**Sost, Sclerostin, Rattus norvegicus**

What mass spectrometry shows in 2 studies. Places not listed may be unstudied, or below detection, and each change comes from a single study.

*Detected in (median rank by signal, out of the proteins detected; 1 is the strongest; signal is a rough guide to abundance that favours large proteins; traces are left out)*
* cochlea | no. 1400 of 2000 (1 study)

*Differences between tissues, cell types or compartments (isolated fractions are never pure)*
* femoral bone tissue of rats; defect callus with scaffold vs contralateral bone, non-diabetic rats, 21 days: 2.5x lower (n=4)
* femoral bone tissue of rats; defect callus with scaffold vs contralateral bone, diabetic rats, 21 days: 1.5x lower (n=4)